**Trypanosoma cruzi TCDM_03071, Uncharacterized protein**

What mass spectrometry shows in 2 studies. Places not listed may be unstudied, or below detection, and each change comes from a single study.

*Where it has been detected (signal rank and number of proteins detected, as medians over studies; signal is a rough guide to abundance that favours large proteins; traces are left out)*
- cultured cells  rank 2100 of 3700 (1 study)

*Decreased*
- metacyclic trypomastigotes vs epimastigotes [Trypanosoma cruzi Sylvio X10 metacyclic trypomastigotes purified from culture vs Trypanosoma cruzi Sylvio X10 epimastigotes from axenic culture]: 1.4x (n=4)
- cell-derived trypomastigotes vs epimastigotes [Trypanosoma cruzi Sylvio X10 cell culture-derived trypomastigotes from infected H9-C2 cardiomyocyte cultures vs Trypanosoma cruzi Sylvio X10 epimastigotes from axenic culture]: 1.7x (n=4)